# TARS1 threonine--tRNA ligase, Macaca fascicularis

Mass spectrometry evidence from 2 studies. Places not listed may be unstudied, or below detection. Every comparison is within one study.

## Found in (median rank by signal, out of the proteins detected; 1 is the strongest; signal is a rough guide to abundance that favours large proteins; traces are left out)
cerebral cortex [no. 890 of 5300 (1 study)]
spinal cord [no. 910 of 5200 (1 study)]

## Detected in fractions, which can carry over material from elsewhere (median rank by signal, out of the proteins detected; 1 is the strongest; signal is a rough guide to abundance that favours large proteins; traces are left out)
cerebral cortex, synaptosomes [no. 2000 of 7900 (1 study)]